## C12orf57 Protein C10, Macaca fascicularis

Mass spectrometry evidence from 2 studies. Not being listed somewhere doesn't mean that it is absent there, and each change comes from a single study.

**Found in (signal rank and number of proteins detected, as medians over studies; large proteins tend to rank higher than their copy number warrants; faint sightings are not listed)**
• spinal cord	rank 3000 of 5200 (1 study)
• cerebral cortex	rank 3100 of 5300 (1 study)

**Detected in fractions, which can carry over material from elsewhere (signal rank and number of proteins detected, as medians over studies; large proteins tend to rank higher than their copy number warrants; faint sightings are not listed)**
• cerebral cortex, synaptosomes	rank 630 of 7900 (1 study)